B7Z4C7 (cDNA FLJ57321, moderately similar to Moesin) in Homo sapiens

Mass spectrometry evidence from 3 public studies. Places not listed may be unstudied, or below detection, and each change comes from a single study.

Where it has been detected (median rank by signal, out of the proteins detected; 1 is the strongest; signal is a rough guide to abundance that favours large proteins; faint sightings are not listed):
- SEM cells  #220 of 8100 (1 study)
- kidney organoids  #1100 of 4200 (1 study)
- HaCaT cells  #2300 of 8400 (1 study)
- GAMG cells  #3000 of 7400 (1 study)
- U-87 MG cells  #3200 of 7400 (1 study)
- PC-3 cells  #3500 of 7500 (1 study)
- MCF7 cells  #4500 of 8300 (1 study)
- A549 cells  #4800 of 8200 (1 study)

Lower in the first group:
- day 34 vs day 22 of differentiation — kidney organoids differentiated from human induced pluripotent stem cells — 3.9× (n=3)